== EG:100G10.1 (EG:100G10.1 protein) in Drosophila melanogaster [O76861] ==

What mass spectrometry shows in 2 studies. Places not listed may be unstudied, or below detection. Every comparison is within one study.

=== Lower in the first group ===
* dissected guts of adult male Drosophila melanogaster | P. entomophila infection (6 h) vs uninfected | 1.6× (n=5)
* dissected guts of adult female Drosophila melanogaster | P. entomophila infection (16 h) vs uninfected | 1.7× (n=5)

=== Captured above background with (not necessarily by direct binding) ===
* oligo-dT polyA+ RNA pull-downs from Drosophila S2 cells | formaldehyde crosslinked vs non-crosslinked | quantified only in FA (n=3)